# Urine metabolites in the final week of life versus more than 12 weeks before death in human lung cancer (positive ion mode)

Spot urine from patients with incurable lung cancer in hospitals and hospices was compared between those whose final sample came within a week of death and those whose final sample came more than twelve weeks before death. The groups are different individuals, and the samples were random spot collections, not 24-hour collections.

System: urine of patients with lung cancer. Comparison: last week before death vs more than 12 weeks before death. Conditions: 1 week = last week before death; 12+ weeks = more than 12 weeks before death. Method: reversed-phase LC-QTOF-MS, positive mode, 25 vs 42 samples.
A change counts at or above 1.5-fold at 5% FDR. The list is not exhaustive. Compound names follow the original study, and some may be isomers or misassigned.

Of 231 compounds compared, 13 were higher and 13 lower in “1 week” than in “12+ weeks”.

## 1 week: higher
• Dihydrouracil  6.1-fold, 21/25 agree
• Creatine  5.8-fold, 21/25 agree
• Catechol  3.3-fold, 19/20 agree
• 5-Methoxyindoleacetic acid  3.2-fold, 21/25 agree
• Carnitine  3.1-fold, 19/25 agree
• 2-Methylglutaric acid  2.9-fold, 21/25 agree
• 3-Methylglutaric acid  2.8-fold, 21/25 agree
• Adipic acid  2.6-fold, 20/24 agree
• 2,3-Pyridinedicarboxylic acid  2.2-fold, 21/25 agree
• Isoleucine  1.7-fold, 20/25 agree
• 3-Aminoisobutyric acid  1.6-fold, 19/25 agree
• N-Acetylaspartic acid  1.6-fold, 21/25 agree
• N1-Acetylspermine  1.6-fold, 18/25 agree

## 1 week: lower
• Trigonelline  5.2-fold, 22/25 agree
• Paraxanthine  4.4-fold, 11/15 agree
• Caffeine  3.3-fold, 23/25 agree
• Theobromine  3.2-fold, 18/22 agree
• Cysteine  3.2-fold, 25/25 agree
• Theophylline  2.8-fold, 19/25 agree
• 2-Aminophenol  2.6-fold, 21/25 agree
• DOPA  2.5-fold, 18/25 agree
• Isocitric acid  1.9-fold, 20/25 agree
• Pipecolic acid  1.8-fold, 22/25 agree
• Methyl N-(2-methylbutyryl)glycine  1.7-fold, 21/25 agree
• Dopamine  1.6-fold, 21/25 agree
• Gluconic acid  1.5-fold, 19/25 agree

Caffeine and its metabolites paraxanthine, theobromine and theophylline are lower near death, as is trigonelline, consistent with reduced drinking and eating. Creatine, carnitine and dihydrouracil rise, and creatine and carnitine are linked to muscle breakdown and fatty-acid handling. Medication and fluid changes in the last days of life may also contribute.